Probable transcriptional regulator (PA2588), Pseudomonas aeruginosa

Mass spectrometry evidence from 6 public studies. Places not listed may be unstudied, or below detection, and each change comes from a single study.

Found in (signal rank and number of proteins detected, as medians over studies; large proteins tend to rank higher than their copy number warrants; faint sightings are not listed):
• cultured cells (Pseudomonas aeruginosa with Pseudomonas phage phiKZ) | rank 1100 of 3300 (1 study)
• cultured cells | rank 1800 of 3500 (6 studies, 640 to 2600)

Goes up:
• Pseudomonas aeruginosa clinical isolate LESB58 grown in cation-adjusted Mueller-Hinton broth; hydrogen peroxide (2 h) vs untreated 2 h control: 2x (n=4)